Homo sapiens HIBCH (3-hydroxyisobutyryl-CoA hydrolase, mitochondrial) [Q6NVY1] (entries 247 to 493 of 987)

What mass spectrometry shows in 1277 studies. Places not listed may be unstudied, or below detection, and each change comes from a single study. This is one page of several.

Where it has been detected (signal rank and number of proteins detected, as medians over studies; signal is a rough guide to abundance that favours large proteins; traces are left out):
NCI-H2030 cells  no. 1300 of 5600 (2 studies, 1200 to 1400)
honeycomb cyst airway  no. 1000 of 3500 (1 study)
hepatocyte-like cells  no. 1000 of 3300 (1 study)
AC16 cells  no. 1400 of 6500 (2 studies, 470 to 2300)
HaCaT cells  no. 1100 of 3900 (7 studies, 580 to 1400)
epidermal keratinocytes  no. 1000 of 3400 (2 studies, 730 to 1300)
C3A cells  no. 1000 of 3400 (1 study)
A431 cells  no. 1600 of 7900 (3 studies, 1300 to 2500)
bone marrow  no. 1100 of 3800 (2 studies, 980 to 1200)
AMO-1 cells  no. 1100 of 3900 (2 studies, 750 to 1500)
blood outgrowth endothelial cells  no. 1600 of 8300 (1 study)
medulla oblongata  no. 960 of 2900 (1 study)
cancer cell lines  no. 1500 of 6900 (2 studies, 860 to 2100)
bone marrow mesenchymal stem cells  no. 1300 of 5500 (2 studies, 1300 to 1400)
HSMM-C3 cells  no. 1100 of 4100 (1 study)
saliva  no. 620 of 1200 (1 study)
peripheral blood AML blasts  no. 1300 of 5500 (1 study)
pancreatic cancer cells  no. 1400 of 6300 (3 studies, 720 to 2000)
small intestine epithelium  no. 530 of 890 (1 study)
iPSC-derived midbrain dopaminergic neurons  no. 1500 of 6800 (2 studies, 1300 to 1600)
pluripotent stem cell-derived neurons  no. 1100 of 4100 (1 study)
VCaP cells  no. 1400 of 6300 (2 studies, 1300 to 1600)
WaGa cells (Homo sapiens with Merkel cell polyomavirus)  no. 1200 of 4200 (1 study)
memory T cells  no. 1300 of 5500 (1 study)
jejunal enteroids  no. 1500 of 6700 (1 study)
thyroid  no. 800 of 1900 (3 studies, 730 to 930)
T24 cells  no. 1400 of 6400 (2 studies, 1400 to 1500)
induced pluripotent stem cells  no. 1500 of 7300 (18 studies, middle half 1400 to 1800)
HepAD38 cells  no. 1200 of 4400 (1 study)
placental villi (Homo sapiens with Zika virus)  no. 1000 of 3200 (1 study)
iPSC-derived neurons  no. 1500 of 6800 (6 studies, 1200 to 2500)
kidney endothelial cells  no. 1700 of 8500 (1 study)
frontal cortex  no. 1100 of 3700 (5 studies, 730 to 1800)
microglia  no. 1600 of 7200 (1 study)
OMM2.3 cells  no. 1100 of 3300 (1 study)
MDA-MB-468 cells  no. 1400 of 5400 (4 studies, 1300 to 2200)
Huh7 cells  no. 1600 of 7400 (9 studies, middle half 1400 to 1900)
meninges  no. 980 of 2800 (2 studies, 880 to 1100)
AsPC-1 cells  no. 1200 of 4000 (3 studies, 680 to 1600)
brain endothelial cells  no. 1700 of 8500 (1 study)
BE(2)-C cells  no. 1600 of 7400 (1 study)
SK-MEL-147 cells  no. 1700 of 8000 (1 study)
PC-3 cells  no. 1500 of 6400 (9 studies, middle half 1200 to 2100)
lung  no. 1400 of 5300 (6 studies, 820 to 1700)
amygdala  no. 780 of 1700 (1 study)
KBM-7 cells  no. 1600 of 7500 (1 study)
SD-1 cells  no. 1400 of 5700 (1 study)
SF188 cells  no. 1000 of 2800 (1 study)
HMC3 cells  no. 1700 of 8100 (2 studies, 1300 to 2100)
skin mast cells  no. 1000 of 2900 (1 study)
iPSC-derived myoblasts  no. 1400 of 5700 (1 study)
prostate tumor orthograft (Homo sapiens with Mus musculus)  no. 1000 of 3000 (1 study)
QH cells  no. 1100 of 3500 (1 study)
olfactory bulb  no. 1100 of 3000 (2 studies, 870 to 1200)
MOLT-4 cells  no. 1400 of 5600 (2 studies, 1400 to 1500)
vertebra bone marrow  no. 1400 of 5400 (1 study)
SK-N-SH cells  no. 1100 of 3300 (1 study)
lung endothelial cells  no. 1800 of 8500 (1 study)
H9 embryonic stem cells  no. 1300 of 4600 (1 study)
cancer-associated fibroblasts  no. 1600 of 6700 (2 studies, 1400 to 1800)
embryoid bodies  no. 1600 of 7200 (1 study)
Jurkat cells  no. 1500 of 6300 (16 studies, middle half 1400 to 2000)
NBL-S cells  no. 1200 of 3900 (1 study)
SIG-M5 cells  no. 1500 of 5800 (1 study)
pelvis  no. 1400 of 5400 (1 study)
sputum  no. 920 of 2200 (2 studies, 760 to 1100)
ReN-derived astrocytes  no. 940 of 2300 (1 study)
lymphoblastoid cells  no. 1200 of 3600 (2 studies, 950 to 1400)
giant cell tumor of bone cells  no. 1600 of 7000 (1 study)
ERα-CALUX cells  no. 1400 of 4700 (1 study)
Huh1 cells  no. 1500 of 5900 (2 studies)
left atrial appendage  no. 920 of 2200 (1 study)
glomerulus  no. 850 of 1900 (3 studies, 580 to 1200)
urothelial tumor cells  no. 1200 of 3700 (1 study)
KM12SM cells  no. 1600 of 6700 (1 study)
ileal surface epithelium  no. 650 of 1100 (1 study)
colon organoids  no. 1200 of 3300 (3 studies, 950 to 1400)
prostate  no. 1000 of 2500 (4 studies, 370 to 1600)
Ishikawa cells  no. 1700 of 6800 (1 study)
JeKo-1 cells  no. 1500 of 5500 (1 study)
cardiac microtissue  no. 1200 of 3300 (1 study)
PeTa cells  no. 1200 of 3700 (1 study)
LUHMES cells  no. 1400 of 4700 (2 studies, 1300 to 1400)
myocardium  no. 1100 of 2800 (1 study)
duodenum  no. 740 of 1300 (2 studies, 680 to 800)
DKFZ-BT40 cells  no. 1500 of 5600 (1 study)
air-liquid interface bronchial epithelial cultures (Homo sapiens with Rhinovirus C)  no. 890 of 1900 (1 study)
umbilical cord blood  no. 950 of 2200 (1 study)
glioblastoma cells  no. 1400 of 5000 (6 studies, 860 to 3000)
iPSC-derived neuronal cells  no. 1800 of 7600 (1 study)
organotypic epidermis  no. 1700 of 6700 (1 study)
SET-2 cells  no. 1600 of 5900 (1 study)
ARPE-19 cells  no. 1700 of 6600 (2 studies, 1400 to 1900)
PLB-985 cells  no. 1600 of 5900 (1 study)
MCF10A cells  no. 1400 of 4900 (8 studies, middle half 1400 to 1600)
glioblastoma tumor  no. 1200 of 3100 (1 study)
DKFZ-BT66 cells  no. 1600 of 5700 (1 study)
MNT-1 cells  no. 1600 of 5800 (2 studies, 940 to 2200)
PNT1A cells  no. 1500 of 5300 (1 study)
fibroblasts  no. 1800 of 7300 (3 studies, 1700 to 2900)
HEK293T cells  no. 1500 of 5400 (42 studies, middle half 1200 to 2000)
HT-29 cells  no. 1700 of 7100 (6 studies, 890 to 2500)
bone marrow mesenchymal stromal cells  no. 1400 of 4800 (2 studies, 1300 to 1600)
SK-N-SH cells (Homo sapiens with Severe acute respiratory syndrome coronavirus 2)  no. 1400 of 4600 (1 study)
ABC-1 cells  no. 1200 of 3300 (1 study)
A549 cells (Homo sapiens with Influenza A virus)  no. 1700 of 7100 (4 studies, 1300 to 3200)
SK-N-BE(2) cells  no. 1700 of 6600 (2 studies, 1400 to 1900)
double-positive cells  no. 1600 of 5800 (1 study)
metastatic tumor  no. 950 of 2100 (1 study)
COR-L24 cells  no. 1900 of 8500 (1 study)
T47D cells  no. 1400 of 4300 (8 studies, middle half 980 to 1500)
teratoma  no. 1200 of 3400 (1 study)
BT-549 cells  no. 1800 of 7000 (3 studies, 1200 to 1800)
sperm  no. 1400 of 4500 (6 studies, 990 to 2300)
internal thoracic artery endothelial cells  no. 1200 of 3000 (1 study)
CD8+ T cells  no. 1100 of 2900 (1 study)
cervical squamous cell carcinoma cells  no. 1700 of 6300 (1 study)
HMy2.C1R cells  no. 1900 of 7700 (1 study)
pericytes (Homo sapiens with Human immunodeficiency virus 1 with Severe acute respiratory syndrome coronavirus 2)  no. 1700 of 6500 (1 study)
aortic endothelial cells  no. 1700 of 6100 (2 studies, 1600 to 1700)
glioblastoma primary cells  no. 1200 of 3200 (1 study)
HUVEC  no. 1700 of 6300 (6 studies, 810 to 2200)
urinary bladder  no. 1200 of 3100 (2 studies, 670 to 1700)
monocytes (Homo sapiens with Zika virus)  no. 1100 of 2800 (1 study)
pericytes (Homo sapiens with Severe acute respiratory syndrome coronavirus 2)  no. 1700 of 6500 (1 study)
SNU-C5 cells (Homo sapiens with Escherichia coli)  no. 2000 of 9100 (1 study)
SK-HEP-1 cells  no. 1300 of 3600 (1 study)
Ewing sarcoma cells  no. 1800 of 7300 (1 study)
MIA PaCa-2 cells  no. 1600 of 5600 (10 studies, middle half 1300 to 1800)
lung tumor  no. 1500 of 4700 (5 studies, 790 to 2400)
SU.86.86 cells  no. 1900 of 7900 (1 study)
cerebellum  no. 1300 of 3700 (5 studies, 820 to 2000)
SK-N-BE(2) cells (Homo sapiens with Human alphaherpesvirus 3)  no. 1600 of 5600 (1 study)
U-87 MG cells  no. 1900 of 7900 (2 studies, 1800 to 2000)
HPNE cells  no. 1500 of 4900 (1 study)
JSQ-3 cells  no. 1200 of 3300 (1 study)
skin  no. 1300 of 3400 (11 studies, middle half 1000 to 1700)
IMR-90 cells  no. 1900 of 7500 (1 study)
temporal cortex  no. 1500 of 4800 (2 studies, 1400 to 1600)
carotid atherosclerotic plaque  no. 1200 of 3000 (2 studies, 1100 to 1300)
SKM-1 cells  no. 1700 of 6000 (1 study)
Flp-In 293 cells  no. 1900 of 7700 (1 study)
gastric tumor stroma  no. 860 of 1500 (1 study)
HCT116 cells  no. 1600 of 5400 (31 studies, middle half 1400 to 1900)
myotubes  no. 1300 of 3700 (2 studies, 1200 to 1500)
MCF7 and T47D cells  no. 1900 of 7400 (1 study)
ACH-3P cells  no. 1100 of 2600 (1 study)
trophoblast stem cells  no. 1600 of 5200 (2 studies, 1200 to 2000)
small airway  no. 1100 of 2600 (1 study)
TEX cells  no. 1800 of 6800 (1 study)
EOL-1 cells  no. 1700 of 5900 (1 study)
MM.1S cells  no. 1600 of 5600 (8 studies, middle half 1300 to 1900)
meningioma  no. 1000 of 2100 (1 study)
placental villi  no. 1300 of 3200 (1 study)
brain organoids (Homo sapiens with Oropouche virus)  no. 1600 of 5200 (1 study)
naive T cells  no. 1600 of 5400 (1 study)
neural stem cells  no. 2000 of 8400 (2 studies, 1900 to 2100)
H1299 cells  no. 1900 of 7300 (3 studies, 1500 to 2500)
bone marrow leukemic blasts  no. 1000 of 2200 (1 study)
hepatic stellate cells  no. 1800 of 6400 (1 study)
HL-60 cells  no. 1700 of 5500 (4 studies, 1100 to 3000)
SU-DIPGXIII cells  no. 1100 of 2600 (1 study)
OE19 cells  no. 1300 of 3200 (1 study)
CD34+ bone marrow cells  no. 1400 of 4100 (1 study)
pancreatic stroma  no. 1000 of 2000 (1 study)
BeWo b30 cells  no. 1400 of 4000 (1 study)
MCF-7 cells  no. 1800 of 6100 (22 studies, middle half 1500 to 2100)
amniotic fluid cells  no. 1200 of 2700 (1 study)
HEK293 cells  no. 1700 of 6000 (45 studies, middle half 1400 to 2100)
brainstem organoids  no. 1200 of 3000 (1 study)
BLM cells  no. 2000 of 7700 (1 study)
colon cancer cells  no. 1800 of 6100 (1 study)
iPSC-derived podocytes  no. 1300 of 3400 (1 study)
KG-1 cells  no. 1800 of 6000 (1 study)
RD cells (Homo sapiens with Enterovirus A71)  no. 1200 of 2600 (1 study)
MKL-1 cells (Homo sapiens with Merkel cell polyomavirus)  no. 1400 of 3900 (1 study)
kidney organoids  no. 1400 of 3800 (2 studies, 840 to 2000)
K562 cells  no. 1800 of 6200 (20 studies, middle half 1300 to 2100)
renal proximal tubular epithelial cells  no. 2000 of 7500 (1 study)
Hep3B2.1-7 cells  no. 1800 of 6600 (1 study)
A549 cells (Homo sapiens with Human adenovirus C serotype 5)  no. 1700 of 5600 (1 study)
dentate gyrus  no. 1600 of 4900 (1 study)
LP-1 cells  no. 2000 of 8100 (1 study)
RC-K8 cells  no. 2000 of 7800 (1 study)
A549 cells  no. 1800 of 6500 (24 studies, middle half 1600 to 2000)
H1792 cells  no. 1200 of 2900 (1 study)
MDA-MB-435 cells  no. 1000 of 2000 (1 study)
foreskin fibroblasts  no. 1600 of 5100 (2 studies)
MD55A3 cells  no. 2000 of 7700 (1 study)
NB4 cells  no. 1600 of 4900 (2 studies, 1300 to 1900)
neurons  no. 1700 of 5800 (1 study)
bronchoalveolar lavage fluid  no. 1600 of 4600 (1 study)
ovarian clear cell carcinoma cells  no. 1800 of 6100 (1 study)
lentoid bodies  no. 2100 of 8700 (1 study)
SW620 cells  no. 1900 of 6700 (4 studies, 1700 to 2300)
LNCaP-abl cells  no. 1000 of 1900 (1 study)
MO3.13 cells  no. 1200 of 2600 (2 studies, 900 to 1400)
A549-ACE2 cells  no. 1700 of 5700 (3 studies, 960 to 2500)
fibroblasts (Homo sapiens with human cytomegalovirus)  no. 1900 of 6600 (1 study)
carotid artery  no. 1100 of 2200 (1 study)
SNU-C5 cells  no. 2100 of 8000 (1 study)
A549-hACE2 cells (Homo sapiens with Severe acute respiratory syndrome coronavirus 2)  no. 1900 of 6700 (1 study)
1BR3-hTERT cells  no. 2000 of 7400 (1 study)
A549-hACE2 cells  no. 1900 of 6700 (1 study)
white matter  no. 1400 of 3600 (3 studies, 1300 to 1400)
H460 cells  no. 1600 of 4800 (2 studies, 1400 to 1900)
NLF cells  no. 1400 of 3600 (1 study)
iPSC-derived macrophages  no. 1600 of 4500 (4 studies, 1100 to 1900)
OPM-2 cells  no. 2100 of 8100 (1 study)
cardiac organoids  no. 1700 of 5200 (2 studies)
BT12 cells  no. 1100 of 2400 (1 study)
SK-N-SH cells (Homo sapiens with West Nile virus)  no. 1300 of 3200 (1 study)
neural stem cell spheroids  no. 1200 of 2600 (1 study)
mesenchymal stem cells  no. 1700 of 5100 (4 studies, 1100 to 2500)
SW1990 cells  no. 2000 of 7000 (1 study)
HFFF-TERT fibroblasts (Homo sapiens with human cytomegalovirus)  no. 1800 of 5800 (1 study)
endothelial cells  no. 1600 of 4300 (1 study)
ML-2 cells  no. 1800 of 5800 (1 study)
trigeminal ganglion  no. 1100 of 2300 (1 study)
PANC-1 and stellate cell co-culture  no. 1100 of 2200 (1 study)
iPSC-derived dopaminergic neurons  no. 2200 of 8800 (1 study)
CuFi-5 cells  no. 1400 of 3700 (1 study)
RS4;11 cells  no. 1800 of 5800 (1 study)
Merkel cell carcinoma xenograft tumor (Homo sapiens with Mus musculus)  no. 2500 of 11000 (1 study)
U937 cells  no. 1700 of 5400 (6 studies, 1100 to 2000)
U2OS cells  no. 1700 of 5000 (19 studies, middle half 1500 to 2200)
MV4-11 cells  no. 1900 of 6300 (6 studies, 1700 to 2100)
OV81.2 cells  no. 2000 of 7200 (1 study)
SUIT-2 cells  no. 1200 of 2500 (1 study)
olfactory mucosa  no. 1400 of 3300 (1 study)
HEK293 Flp-In cells  no. 2200 of 8400 (1 study)
renal proximal tubular epithelial cells (Homo sapiens with BK polyomavirus)  no. 2100 of 7500 (1 study)
SNU-423 cells  no. 2000 of 6600 (1 study)
SKOV3-IP1 cells  no. 1900 of 6300 (1 study)
sensorimotor cortex  no. 1400 of 3200 (1 study)
Flp-In T-REx 293 cells  no. 2200 of 8300 (1 study)
KM12 cells  no. 1800 of 5500 (2 studies, 380 to 3200)
A549-ACE2 cells (Homo sapiens with Severe acute respiratory syndrome coronavirus 2)  no. 1800 of 5700 (3 studies, 970 to 2200)
SW480 cells  no. 2000 of 6700 (8 studies, middle half 1700 to 2100)
bronchial epithelial cells  no. 1600 of 4600 (2 studies, 1200 to 2100)
pancreatic ductal adenocarcinoma xenograft (Homo sapiens with Mus musculus)  no. 1300 of 2800 (1 study)
OKF6/TERT1 cells  no. 1600 of 4100 (1 study)
mammary epithelial and breast cancer cell lines  no. 1600 of 4300 (1 study)
Kasumi-1 cells  no. 1600 of 4500 (3 studies, 910 to 2700)
trophectoderm-like cells  no. 2300 of 8600 (1 study)
pluripotent stem cells  no. 1900 of 5600 (1 study)
articular chondrocytes  no. 2100 of 7200 (1 study)